## FAS1 domain-containing protein (LOC100814766), Glycine max

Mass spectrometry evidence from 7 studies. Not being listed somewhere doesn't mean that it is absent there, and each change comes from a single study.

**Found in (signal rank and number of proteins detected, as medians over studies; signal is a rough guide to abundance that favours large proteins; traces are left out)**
• root	rank 420 of 5500 (1 study)
• alternative protein food	rank 490 of 4300 (1 study)
• tempeh (microbial community with Glycine max)	rank 360 of 1100 (1 study)
• tofu	rank 410 of 1300 (1 study)
• seed	rank 920 of 3500 (1 study)
• leaf	rank 1400 of 4500 (2 studies, 1000 to 1900)
• radicle	rank 1500 of 3100 (1 study)